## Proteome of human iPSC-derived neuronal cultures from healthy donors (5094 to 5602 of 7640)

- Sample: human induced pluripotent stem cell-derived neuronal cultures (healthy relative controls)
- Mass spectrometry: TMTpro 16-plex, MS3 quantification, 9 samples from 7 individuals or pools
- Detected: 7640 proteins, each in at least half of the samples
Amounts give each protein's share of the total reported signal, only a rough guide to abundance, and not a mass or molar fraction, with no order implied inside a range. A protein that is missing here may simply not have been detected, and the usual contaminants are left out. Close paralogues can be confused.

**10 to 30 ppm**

| gene | description |
| --- | --- |
| AATF | Protein AATF |
| ABCD1 | ATP-binding cassette sub-family D member 1 |
| ABHD6 | Monoacylglycerol lipase ABHD6 |
| ABL2 | Tyrosine-protein kinase ABL2 |
| ABRAXAS1 | BRCA1-A complex subunit Abraxas 1 |
| ACD | Adrenocortical dysplasia protein homolog |
| ACOT8 | Acyl-coenzyme A thioesterase 8 |
| ACTBL2 | Beta-actin-like protein 2 |
| ACTR5 | Actin-related protein 5 |
| AKAP11 | A-kinase anchor protein 11 |
| AKTIP | AKT-interacting protein |
| ALDH1A1 | Aldehyde dehydrogenase 1A1 |
| ALG8 | Dolichyl pyrophosphate Glc1Man9GlcNAc2 alpha-1,3-glucosyltransferase |
| AMN1 | Protein AMN1 homolog |
| ANAPC2 | Anaphase-promoting complex subunit 2 |
| ANO6 | Anoctamin-6 |
| ANTXR2 | Anthrax toxin receptor 2 |
| AP1S2 | AP-1 complex subunit sigma-2 |
| AP3S2 | AP-3 complex subunit sigma-2 |
| ARHGAP33 | Rho GTPase-activating protein 33 |
| ARID3A | AT-rich interactive domain-containing protein 3A |
| ARL6IP6 | ADP-ribosylation factor-like protein 6-interacting protein 6 |
| ARNT2 | Aryl hydrocarbon receptor nuclear translocator 2 |
| ARPC1B | Actin-related protein 2/3 complex subunit 1B |
| ARSA | Arylsulfatase A |
| ARSK | Arylsulfatase K |
| ASCC2 | Activating signal cointegrator 1 complex subunit 2 |
| ATN1 | Atrophin-1 |
| ATP11A | Phospholipid-transporting ATPase IH |
| ATP5MF | ATP synthase F(0) complex subunit f, mitochondrial |
| ATP6V1G2 | V-type proton ATPase subunit G 2 |
| BANP | Protein BANP |
| BBS7 | BBSome complex member BBS7 |
| BET1 | BET1 homolog |
| BLOC1S2 | Biogenesis of lysosome-related organelles complex 1 subunit 2 |
| BLTP2 | Bridge-like lipid transfer protein family member 2 |
| BMERB1 | bMERB domain-containing protein 1 |
| BRF1 | Transcription factor IIIB 90 kDa subunit |
| C1D | Nuclear nucleic acid-binding protein C1D |
| C1orf122 | Uncharacterized protein C1orf122 |
| C1orf43 | Protein C1orf43 |
| C2CD4C | C2 calcium-dependent domain-containing protein 4C |
| C5orf24 | UPF0461 protein C5orf24 |
| CAB39L | Calcium-binding protein 39-like |
| CACNA2D3 | Voltage-dependent calcium channel subunit alpha-2/delta-3 |
| CALCOCO1 | Calcium-binding and coiled-coil domain-containing protein 1 |
| CAMK2A | Calcium/calmodulin-dependent protein kinase type II subunit alpha |
| CANT1 | Soluble calcium-activated nucleotidase 1 |
| CASP6 | Caspase-6 |
| CCDC117 | Coiled-coil domain-containing protein 117 |
| CCDC137 | Coiled-coil domain-containing protein 137 |
| CCDC92 | Coiled-coil domain-containing protein 92 |
| CD151 | CD151 antigen |
| CD46 | Membrane cofactor protein |
| CDC37L1 | Hsp90 co-chaperone Cdc37-like 1 |
| CDCA3 | Cell division cycle-associated protein 3 |
| CDK14 | Cyclin-dependent kinase 14 |
| CEP78 | Centrosomal protein of 78 kDa |
| CERS4 | Ceramide synthase 4 |
| CHCHD5 | Coiled-coil-helix-coiled-coil-helix domain-containing protein 5 |
| CHGB | Secretogranin-1 |
| CHUK | Inhibitor of nuclear factor kappa-B kinase subunit alpha |
| CHURC1 | Protein Churchill |
| CIAO3 | Cytosolic iron-sulfur assembly component 3 |
| CIT | Citron Rho-interacting kinase |
| CLIP3 | CAP-Gly domain-containing linker protein 3 |
| CLSTN3 | Calsyntenin-3 |
| CMC2 | COX assembly mitochondrial protein 2 homolog |
| CNOT8 | CCR4-NOT transcription complex subunit 8 |
| CNTNAP4 | Contactin-associated protein-like 4 |
| COA1 | Cytochrome c oxidase assembly factor 1 homolog |
| COP1 | E3 ubiquitin-protein ligase COP1 |
| COQ6 | Ubiquinone biosynthesis monooxygenase COQ6, mitochondrial |
| COX15 | Heme A synthase COX15 |
| COX17 | Cytochrome c oxidase copper chaperone |
| COX7A2 | Cytochrome c oxidase subunit 7A2, mitochondrial |
| CPEB2 | Cytoplasmic polyadenylation element-binding protein 2 |
| CPEB4 | Cytoplasmic polyadenylation element-binding protein 4 |
| CPT1A | Carnitine O-palmitoyltransferase 1, liver isoform |
| CRLF3 | Cytokine receptor-like factor 3 |
| CRTC3 | CREB-regulated transcription coactivator 3 |
| CRYBA1 | Beta-crystallin A3 |
| DAGLB | Diacylglycerol lipase-beta |
| DAPK1 | Death-associated protein kinase 1 |
| DCUN1D3 | DCN1-like protein 3 |
| DCUN1D4 | DCN1-like protein 4 |
| DDX31 | ATP-dependent DNA helicase DDX31 |
| DENND5B | DENN domain-containing protein 5B |
| DENND6A | Protein DENND6A |
| DEPDC5 | GATOR1 complex protein DEPDC5 |
| DGKZ | Diacylglycerol kinase zeta |
| DHRS1 | Dehydrogenase/reductase SDR family member 1 |
| DHX37 | Probable ATP-dependent RNA helicase DHX37 |
| DIRAS2 | GTP-binding protein Di-Ras2 |
| DNAJB12 | DnaJ homolog subfamily B member 12 |
| DNAJB9 | DnaJ homolog subfamily B member 9 |
| DNAJC5 | DnaJ homolog subfamily C member 5 |
| DNTTIP1 | Deoxynucleotidyltransferase terminal-interacting protein 1 |
| DOCK5 | Dedicator of cytokinesis protein 5 |
| DSP | Desmoplakin |
| E2F4 | Transcription factor E2F4 |
| EBF1 | Transcription factor COE1 |
| ECEL1 | Endothelin-converting enzyme-like 1 |
| ECSIT | Evolutionarily conserved signaling intermediate in Toll pathway, mitochondrial |
| EIF4EBP2 | Eukaryotic translation initiation factor 4E-binding protein 2 |
| ELP4 | Elongator complex protein 4 |
| EML2 | Echinoderm microtubule-associated protein-like 2 |
| ENPP4 | Bis(5'-adenosyl)-triphosphatase ENPP4 |
| ENTPD6 | Ectonucleoside triphosphate diphosphohydrolase 6 |
| EPG5 | Ectopic P granules protein 5 homolog |
| EPHA4 | Ephrin type-A receptor 4 |
| EPHA7 | Ephrin type-A receptor 7 |
| EPHB1 | Ephrin type-B receptor 1 |
| EPS8 | Epidermal growth factor receptor kinase substrate 8 |
| ERCC6 | DNA excision repair protein ERCC-6 |
| ETNK1 | Ethanolamine kinase 1 |
| F11R | Junctional adhesion molecule A |
| F8A1 | 40-kDa huntingtin-associated protein |
| FAM162A | Protein FAM162A |
| FAM171A1 | Protein FAM171A1 |
| FAM234B | Protein FAM234B |
| FASTKD1 | FAST kinase domain-containing protein 1, mitochondrial |
| FASTKD2 | FAST kinase domain-containing protein 2, mitochondrial |
| FBXL19 | F-box/LRR-repeat protein 19 |
| FCHO2 | F-BAR domain only protein 2 |
| FEM1B | Protein fem-1 homolog B |
| FGD1 | FYVE, RhoGEF and PH domain-containing protein 1 |
| FGF2 | Fibroblast growth factor 2 |
| FGFR1OP2 | FGFR1 oncogene partner 2 |
| FKBP1A | Peptidyl-prolyl cis-trans isomerase FKBP1A |
| FLCN | Folliculin |
| FNIP1 | Folliculin-interacting protein 1 |
| FOXP4 | Forkhead box protein P4 |
| FPGT | Fucose-1-phosphate guanylyltransferase |
| FRA10AC1 | Protein FRA10AC1 |
| FSTL1 | Follistatin-related protein 1 |
| FUT11 | GDP-fucose protein O-fucosyltransferase 4 |
| FZD3 | Frizzled-3 |
| GABRA3 | Gamma-aminobutyric acid receptor subunit alpha-3 |
| GALNT11 | Polypeptide N-acetylgalactosaminyltransferase 11 |
| GCLM | Glutamate--cysteine ligase regulatory subunit |
| GIGYF1 | GRB10-interacting GYF protein 1 |
| GK | Glycerol kinase |
| GMEB2 | Glucocorticoid modulatory element-binding protein 2 |
| GNG10 | Guanine nucleotide-binding protein G(I)/G(S)/G(O) subunit gamma-10 |
| GOLGA7 | Golgin subfamily A member 7 |
| GON7 | EKC/KEOPS complex subunit GON7 |
| GOSR2 | Golgi SNAP receptor complex member 2 |
| GPATCH2 | G patch domain-containing protein 2 |
| GPN1 | GPN-loop GTPase 1 |
| GPX8 | Probable glutathione peroxidase 8 |
| GRAMD1A | Protein Aster-A |
| GTF2H2 | General transcription factor IIH subunit 2 |
| GYG2 | Glycogenin-2 |
| HACL1 | 2-hydroxyacyl-CoA lyase 1 |
| HAUS8 | HAUS augmin-like complex subunit 8 |
| HDAC3 | Histone deacetylase 3 |
| HEXD | Hexosaminidase D |
| HMBOX1 | Homeobox-containing protein 1 |
| HOOK2 | Protein Hook homolog 2 |
| HS1BP3 | HCLS1-binding protein 3 |
| HSPA2 | Heat shock-related 70 kDa protein 2 |
| HTRA2 | Serine protease HTRA2, mitochondrial |
| HYCC1 | Hyccin |
| IGFBP2 | Insulin-like growth factor-binding protein 2 |
| IGSF8 | Immunoglobulin superfamily member 8 |
| IMP3 | U3 small nucleolar ribonucleoprotein protein IMP3 |
| INCENP | Inner centromere protein |
| ING5 | Inhibitor of growth protein 5 |
| INO80 | Chromatin-remodeling ATPase INO80 |
| INPP1 | Inositol polyphosphate 1-phosphatase |
| IRF2 | Interferon regulatory factor 2 |
| ITGA5 | Integrin alpha-5 |
| ITPRIP | Inositol 1,4,5-trisphosphate receptor-interacting protein |
| JMJD1C | Probable JmjC domain-containing histone demethylation protein 2C |
| JMJD6 | Bifunctional arginine demethylase and lysyl-hydroxylase JMJD6 |
| JMY | Junction-mediating and -regulatory protein |
| JUND | Transcription factor JunD |
| KAT6A | Histone acetyltransferase KAT6A |
| KAZN | Kazrin |
| KDELR1 | ER lumen protein-retaining receptor 1 |
| KDM6B | Lysine-specific demethylase 6B |
| KGD4 | Alpha-ketoglutarate dehydrogenase component 4 |
| KIF1C | Kinesin-like protein KIF1C |
| KIF20A | Kinesin-like protein KIF20A |
| KIF27 | Kinesin-like protein KIF27 |
| KIFAP3 | Kinesin-associated protein 3 |
| KIT | Mast/stem cell growth factor receptor Kit |
| KLHL7 | Kelch-like protein 7 |
| KLHL9 | Kelch-like protein 9 |
| KMT5C | Histone-lysine N-methyltransferase KMT5C |
| KRI1 | Protein KRI1 homolog |
| KRT8 | Keratin, type II cytoskeletal 8 |
| LACTB | Serine beta-lactamase-like protein LACTB, mitochondrial |
| LARP6 | La-related protein 6 |
| LIPG | Endothelial lipase |
| LLPH | Protein LLP homolog |
| LONP2 | Lon protease homolog 2, peroxisomal |
| LPCAT4 | Lysophospholipid acyltransferase LPCAT4 |
| LRCH1 | Leucine-rich repeat and calponin homology domain-containing protein 1 |
| LRP8 | Low-density lipoprotein receptor-related protein 8 |
| LRRC41 | Leucine-rich repeat-containing protein 41 |
| LRRC8D | Volume-regulated anion channel subunit LRRC8D |
| LSM1 | U6 snRNA-associated Sm-like protein LSm1 |
| LSM5 | U6 snRNA-associated Sm-like protein LSm5 |
| LSM8 | U6 snRNA-associated Sm-like protein LSm8 |
| LYPLAL1 | Lysophospholipase-like protein 1 |
| LYRM4 | LYR motif-containing protein 4 |
| LYSMD1 | LysM and putative peptidoglycan-binding domain-containing protein 1 |
| LZTS3 | Leucine zipper putative tumor suppressor 3 |
| MACROD2 | ADP-ribose glycohydrolase MACROD2 |
| MAD2L1BP | MAD2L1-binding protein |
| MAFG | Transcription factor MafG |
| MAOA | Amine oxidase [flavin-containing] A |
| MAP1LC3A | Microtubule-associated protein 1 light chain 3 alpha |
| MAP2K5 | Dual specificity mitogen-activated protein kinase kinase 5 |
| MAP3K7 | Mitogen-activated protein kinase kinase kinase 7 |
| MAPK12 | Mitogen-activated protein kinase 12 |
| MAPK8IP1 | C-Jun-amino-terminal kinase-interacting protein 1 |
| MAPKAP1 | Target of rapamycin complex 2 subunit MAPKAP1 |
| MAPKAPK3 | MAP kinase-activated protein kinase 3 |
| MAPKAPK5 | MAP kinase-activated protein kinase 5 |
| MARS2 | Methionine--tRNA ligase, mitochondrial |
| MAST1 | Microtubule-associated serine/threonine-protein kinase 1 |
| MB21D2 | Nucleotidyltransferase MB21D2 |
| MCAT | Malonyl-CoA-acyl carrier protein transacylase, mitochondrial |
| MCFD2 | Multiple coagulation factor deficiency protein 2 |
| MCRS1 | Microspherule protein 1 |
| MEAF6 | Chromatin modification-related protein MEAF6 |
| MECR | Enoyl-[acyl-carrier-protein] reductase, mitochondrial |
| MED25 | Mediator of RNA polymerase II transcription subunit 25 |
| MED27 | Mediator of RNA polymerase II transcription subunit 27 |
| MED7 | Mediator of RNA polymerase II transcription subunit 7 |
| METTL5 | rRNA N(6)-adenosine-methyltransferase METTL5 |
| MEX3D | RNA-binding protein MEX3D |
| MGMT | Methylated-DNA--protein-cysteine methyltransferase |
| MGRN1 | E3 ubiquitin-protein ligase MGRN1 |
| Mgu | Uroporphyrinogen-III synthase |
| MLF2 | Myeloid leukemia factor 2 |
| MLLT11 | Protein AF1q |
| MMGT1 | ER membrane protein complex subunit 5 |
| MNAT1 | CDK-activating kinase assembly factor MAT1 |
| MRPL20 | Large ribosomal subunit protein bL20m |
| MRPL34 | Large ribosomal subunit protein bL34m |
| MRPL43 | Large ribosomal subunit protein mL43 |
| MRPL48 | Large ribosomal subunit protein mL48 |
| MRPS12 | Small ribosomal subunit protein uS12m |
| MRPS21 | Small ribosomal subunit protein bS21m |
| MRPS33 | Small ribosomal subunit protein mS33 |
| MSRA | Mitochondrial peptide methionine sulfoxide reductase |
| MSTO1 | Protein misato homolog 1 |
| MT-ATP6 | ATP synthase F(0) complex subunit a |
| MT-ND4 | NADH-ubiquinone oxidoreductase chain 4 |
| MT-ND5 | NADH-ubiquinone oxidoreductase chain 5 |
| MTHFSD | Methenyltetrahydrofolate synthase domain-containing protein |
| MTIF3 | Translation initiation factor IF-3, mitochondrial |
| MTNAP1 | Mitochondrial nucleoid-associated protein 1 |
| MTURN | Maturin |
| MUL1 | Mitochondrial ubiquitin ligase activator of NFKB 1 |
| MYCBP | c-Myc-binding protein |
| MYL12B | Myosin regulatory light chain 12B |
| MZT2B | Mitotic-spindle organizing protein 2B |
| NAA40 | N-alpha-acetyltransferase 40 |
| NARF | Nuclear prelamin A recognition factor |
| NAT14 | Probable N-acetyltransferase 14 |
| NBDY | Negative regulator of P-body association |
| NCAN | Neurocan core protein |
| NCOA3 | Nuclear receptor coactivator 3 |
| NCOR2 | Nuclear receptor corepressor 2 |
| NDEL1 | Nuclear distribution protein nudE-like 1 |
| NDUFB4 | NADH dehydrogenase [ubiquinone] 1 beta subcomplex subunit 4 |
| NECAB2 | N-terminal EF-hand calcium-binding protein 2 |
| NECTIN3 | Nectin-3 |
| NEMP1 | Nuclear envelope integral membrane protein 1 |
| NFATC2IP | NFATC2-interacting protein |
| NFKB1 | Nuclear factor NF-kappa-B p105 subunit |
| NFKB2 | Nuclear factor NF-kappa-B p100 subunit |
| NFU1 | NFU1 iron-sulfur cluster scaffold homolog, mitochondrial |
| NGDN | Neuroguidin |
| NGFR | Tumor necrosis factor receptor superfamily member 16 |
| NKAPD1 | Uncharacterized protein NKAPD1 |
| NME3 | Nucleoside diphosphate kinase 3 |
| NOB1 | RNA-binding protein NOB1 |
| NRXN1 | Neurexin-1 |
| NSUN4 | 5-cytosine rRNA methyltransferase NSUN4 |
| NUBPL | Iron-sulfur cluster transfer protein NUBPL |
| NUDT11 | Diphosphoinositol polyphosphate phosphohydrolase 3-beta |
| OBSL1 | Obscurin-like protein 1 |
| ORC6 | Origin recognition complex subunit 6 |
| PAFAH2 | Platelet-activating factor acetylhydrolase 2, cytoplasmic |
| PAIP2 | Polyadenylate-binding protein-interacting protein 2 |
| PAPOLG | Poly(A) polymerase gamma |
| PARD3B | Partitioning defective 3 homolog B |
| PASK | PAS domain-containing serine/threonine-protein kinase |
| PAWR | PRKC apoptosis WT1 regulator protein |
| PCDHGB6 | Protocadherin gamma-B6 |
| PDPN | Podoplanin |
| PELI1 | E3 ubiquitin-protein ligase pellino homolog 1 |
| PGAM2 | Phosphoglycerate mutase 2 |
| PGAP4 | GPI-N-acetylgalactosamine transferase PGAP4 |
| PHKA2 | Phosphorylase b kinase regulatory subunit alpha, liver isoform |
| PHKG2 | Phosphorylase b kinase gamma catalytic chain, liver/testis isoform |
| PHRF1 | PHD and RING finger domain-containing protein 1 |
| PIBF1 | Progesterone-induced-blocking factor 1 |
| PIGO | GPI ethanolamine phosphate transferase 3, catalytic subunit |
| PIK3R2 | Phosphatidylinositol 3-kinase regulatory subunit beta |
| PLEKHA7 | Pleckstrin homology domain-containing family A member 7 |
| PLOD2 | Procollagen-lysine,2-oxoglutarate 5-dioxygenase 2 |
| PMS1 | PMS1 protein homolog 1 |
| PNMA8B | Paraneoplastic antigen-like protein 8B |
| POLR1E | DNA-directed RNA polymerase I subunit RPA49 |
| POMGNT1 | Protein O-linked-mannose beta-1,2-N-acetylglucosaminyltransferase 1 |
| POTEJ | POTE ankyrin domain family member J |
| POU3F2 | POU domain, class 3, transcription factor 2 |
| PPAN | Suppressor of SWI4 1 homolog |
| PPM1H | Protein phosphatase 1H |
| PPP1CA | Serine/threonine-protein phosphatase PP1-alpha catalytic subunit |
| PPP1R14B | Protein phosphatase 1 regulatory subunit 14B |
| PPP2R3A | Serine/threonine-protein phosphatase 2A regulatory subunit B'' subunit alpha |
| PRKAA2 | 5'-AMP-activated protein kinase catalytic subunit alpha-2 |
| PRKD2 | Serine/threonine-protein kinase D2 |
| PRMT8 | Protein arginine N-methyltransferase 8 |
| PRTFDC1 | Phosphoribosyltransferase domain-containing protein 1 |
| PTBP3 | Polypyrimidine tract-binding protein 3 |
| PTPRD | Receptor-type tyrosine-protein phosphatase delta |
| PTPRJ | Receptor-type tyrosine-protein phosphatase eta |
| PXK | PX domain-containing protein kinase-like protein |
| R3HCC1L | Coiled-coil domain-containing protein R3HCC1L |
| RAB11A | Ras-related protein Rab-11A |
| RAB11B | Ras-related protein Rab-11B |
| RAB31 | Ras-related protein Rab-31 |
| RAB3D | Ras-related protein Rab-3D |
| RAB9B | Ras-related protein Rab-9B |
| RABEPK | Rab9 effector protein with kelch motifs |
| RACGAP1 | Rac GTPase-activating protein 1 |
| RALGAPA2 | Ral GTPase-activating protein subunit alpha-2 |
| RAMAC | RNA guanine-N7 methyltransferase activating subunit |
| RAP1GAP | Rap1 GTPase-activating protein 1 |
| RBIS | Ribosomal biogenesis factor |
| RBM4 | RNA-binding protein 4 |
| RBM4B | RNA-binding protein 4B |
| RBMX2 | RNA-binding motif protein, X-linked 2 |
| RCHY1 | RING finger and CHY zinc finger domain-containing protein 1 |
| REEP3 | Receptor expression-enhancing protein 3 |
| REXO1 | RNA exonuclease 1 homolog |
| RFTN2 | Raftlin-2 |
| RGMA | Repulsive guidance molecule A |
| RHBDD2 | Rhomboid domain-containing protein 2 |
| RHOBTB3 | Rho-related BTB domain-containing protein 3 |
| RIC8B | Chaperone Ric-8B |
| RING1 | E3 ubiquitin-protein ligase RING1 |
| RNASET2 | Ribonuclease T2 |
| RND2 | Rho-related GTP-binding protein RhoN |
| RND3 | Rho-related GTP-binding protein RhoE |
| RNF14 | E3 ubiquitin-protein ligase RNF14 |
| RNF170 | E3 ubiquitin-protein ligase RNF170 |
| RNF181 | E3 ubiquitin-protein ligase RNF181 |
| RPIA | Ribose-5-phosphate isomerase |
| RPP40 | Ribonuclease P protein subunit p40 |
| RPS27L | Ribosomal protein eS27-like |
| RPS6KB1 | Ribosomal protein S6 kinase beta-1 |
| RRM2 | Ribonucleoside-diphosphate reductase subunit M2 |
| RRP15 | RRP15-like protein |
| RUNDC3A | RUN domain-containing protein 3A |
| RWDD4 | RWD domain-containing protein 4 |
| RXRA | Retinoic acid receptor RXR-alpha |
| SALL3 | Sal-like protein 3 |
| SARAF | Store-operated calcium entry-associated regulatory factor |
| SCAMP4 | Secretory carrier-associated membrane protein 4 |
| SCAP | Sterol regulatory element-binding protein cleavage-activating protein |
| SCO1 | Protein SCO1 homolog, mitochondrial |
| SDCCAG8 | Serologically defined colon cancer antigen 8 |
| SDE2 | Splicing regulator SDE2 |
| SDF2 | Stromal cell-derived factor 2 |
| SDHC | Succinate dehydrogenase cytochrome b560 subunit, mitochondrial |
| SDSL | Serine dehydratase-like |
| SEC61A2 | Protein transport protein Sec61 subunit alpha isoform 2 |
| SECISBP2 | Selenocysteine insertion sequence-binding protein 2 |
| SELENON | Selenoprotein N |
| SELENOT | Thioredoxin reductase-like selenoprotein T |
| SEMA7A | Semaphorin-7A |
| SENP7 | Sentrin-specific protease 7 |
| SENP8 | Sentrin-specific protease 8 |
| SERPINI1 | Neuroserpin |
| SETD7 | Histone-lysine N-methyltransferase SETD7 |
| SEZ6L | Seizure 6-like protein |
| SFT2D3 | Vesicle transport protein SFT2C |
| SH3BP5L | SH3 domain-binding protein 5-like |
| SH3GL3 | Endophilin-A3 |
| SHOC2 | Leucine-rich repeat protein SHOC-2 |
| SIAE | Sialate O-acetylesterase |
| SIK2 | Serine/threonine-protein kinase SIK2 |
| SIPA1L3 | Signal-induced proliferation-associated 1-like protein 3 |
| SLC17A6 | Vesicular glutamate transporter 2 |
| SLC25A17 | Peroxisomal membrane protein PMP34 |
| SLC2A3 | Solute carrier family 2, facilitated glucose transporter member 3 |
| SLC30A1 | Proton-coupled zinc antiporter SLC30A1 |
| SLC37A4 | Glucose-6-phosphate exchanger SLC37A4 |
| SLC43A2 | Large neutral amino acids transporter small subunit 4 |
| SLC7A1 | High affinity cationic amino acid transporter 1 |
| SMIM12 | Small integral membrane protein 12 |
| SMIM15 | Small integral membrane protein 15 |
| SNX18 | Sorting nexin-18 |
| SNX8 | Sorting nexin-8 |
| SOX9 | Transcription factor SOX-9 |
| SPATA33 | Spermatogenesis-associated protein 33 |
| SPICE1 | Spindle and centriole-associated protein 1 |
| SPINDOC | Spindlin interactor and repressor of chromatin-binding protein |
| SREBF2 | Sterol regulatory element-binding protein 2 |
| SSBP3 | Single-stranded DNA-binding protein 3 |
| ST18 | Suppression of tumorigenicity 18 protein |
| STK11 | Serine/threonine-protein kinase STK11 |
| STK32C | Serine/threonine-protein kinase 32C |
| STX16 | Syntaxin-16 |
| STX1A | Syntaxin-1A |
| STX2 | Syntaxin-2 |
| STX4 | Syntaxin-4 |
| SUMF2 | Inactive C-alpha-formylglycine-generating enzyme 2 |
| SUMO1 | Small ubiquitin-related modifier 1 |
| SVBP | Small vasohibin-binding protein |
| SVIP | Small VCP/p97-interacting protein |
| SYF2 | Pre-mRNA-splicing factor SYF2 |
| TACC3 | Transforming acidic coiled-coil-containing protein 3 |
| TACR1 | Substance-P receptor |
| TADA2B | Transcriptional adapter 2-beta |
| TAF12 | Transcription initiation factor TFIID subunit 12 |
| TANGO6 | Transport and Golgi organization protein 6 homolog |
| TATDN2 | 3'-5' RNA nuclease TATDN2 |
| TBC1D7 | TBC1 domain family member 7 |
| TCEAL5 | Transcription elongation factor A protein-like 5 |
| TCF3 | Transcription factor E2-alpha |
| TCTN2 | Tectonic-2 |
| TFDP1 | Transcription factor Dp-1 |
| TGS1 | Trimethylguanosine synthase |
| THY1 | Thy-1 membrane glycoprotein |
| TIMM21 | Mitochondrial import inner membrane translocase subunit Tim21 |
| TLE5 | TLE family member 5 |
| TLK2 | Serine/threonine-protein kinase tousled-like 2 |
| TMCO1 | Calcium load-activated calcium channel |
| TMEM109 | Voltage-gated monoatomic cation channel TMEM109 |
| TMEM11 | Transmembrane protein 11, mitochondrial |
| TMEM263 | Transmembrane protein 263 |
| TMEM38B | Trimeric intracellular cation channel type B |
| TMEM50A | Transmembrane protein 50A |
| TMEM63B | Mechanosensitive cation channel TMEM63B |
| TMEM9 | Proton-transporting V-type ATPase complex assembly regulator TMEM9 |
| TMSB4X | Thymosin beta-4 |
| TP53INP2 | Tumor protein p53-inducible nuclear protein 2 |
| TPBG | Trophoblast glycoprotein |
| TPP1 | Tripeptidyl-peptidase 1 |
| TRAM1 | Translocating chain-associated membrane protein 1 |
| TRAPPC2L | Trafficking protein particle complex subunit 2-like protein |
| TRAPPC6B | Trafficking protein particle complex subunit 6B |
| TRIM5 | Tripartite motif-containing protein 5 |
| TSEN2 | tRNA-splicing endonuclease subunit Sen2 |
| TTBK1 | Tau-tubulin kinase 1 |
| TTC13 | Tetratricopeptide repeat protein 13 |
| TTC27 | Tetratricopeptide repeat protein 27 |
| TTC33 | Tetratricopeptide repeat protein 33 |
| TTI2 | TELO2-interacting protein 2 |
| TTPAL | Alpha-tocopherol transfer protein-like |
| TUBG1 | Tubulin gamma-1 chain |
| TXNIP | Thioredoxin-interacting protein |
| TXNL4B | Thioredoxin-like protein 4B |
| UACA | Uveal autoantigen with coiled-coil domains and ankyrin repeats |
| UBAP1 | Ubiquitin-associated protein 1 |
| UBE2L6 | Ubiquitin/ISG15-conjugating enzyme E2 L6 |
| UBL7 | Ubiquitin-like protein 7 |
| UEVLD | Ubiquitin-conjugating enzyme E2 variant 3 |
| UIMC1 | BRCA1-A complex subunit RAP80 |
| UNCX | Homeobox protein unc-4 homolog |
| UNG | Uracil-DNA glycosylase |
| UQCR10 | Cytochrome b-c1 complex subunit 9 |
| USP16 | Ubiquitin carboxyl-terminal hydrolase 16 |
| USP28 | Ubiquitin carboxyl-terminal hydrolase 28 |
| USP30 | Ubiquitin carboxyl-terminal hydrolase 30 |
| USP9Y | Ubiquitin carboxyl-terminal hydrolase 9Y |
| VCAN | Versican core protein |
| VPS37A | Vacuolar protein sorting-associated protein 37A |
| VRK3 | Serine/threonine-protein kinase VRK3 |
| VSTM2L | V-set and transmembrane domain-containing protein 2-like protein |
| WASH2P | WAS protein family homolog 2 |
| WASHC2A | WASH complex subunit 2A |
| WDCP | WD repeat and coiled-coil-containing protein |
| WDR4 | tRNA (guanine-N(7)-)-methyltransferase non-catalytic subunit WDR4 |
| WDR6 | tRNA (34-2'-O)-methyltransferase regulator WDR6 |
| WDR74 | WD repeat-containing protein 74 |
| WDR83 | WD repeat domain-containing protein 83 |
| WRAP53 | Telomerase Cajal body protein 1 |
| WWOX | WW domain-containing oxidoreductase |
| XIAP | E3 ubiquitin-protein ligase XIAP |
| YIF1B | Protein YIF1B |
| YIPF3 | Protein YIPF3 |
| YPEL5 | Protein yippee-like 5 |
| ZBED5 | Zinc finger BED domain-containing protein 5 |
| ZDBF2 | DBF4-type zinc finger-containing protein 2 |
| ZDHHC13 | Palmitoyltransferase ZDHHC13 |
| ZFP36L1 | mRNA decay activator protein ZFP36L1 |
| ZFP62 | Zinc finger protein 62 homolog |
| ZNF146 | Zinc finger protein OZF |
| ZNF280D | Zinc finger protein 280D |
| ZNF384 | Zinc finger protein 384 |
| ZNF428 | Zinc finger protein 428 |
| ZNF592 | Zinc finger protein 592 |
| ZNF627 | Zinc finger protein 627 |
| ZNF652 | Zinc finger protein 652 |
| ZNF660 | Zinc finger protein 660 |
| ZSCAN18 | Zinc finger and SCAN domain-containing protein 18 |
| ZSWIM8 | Zinc finger SWIM domain-containing protein 8 |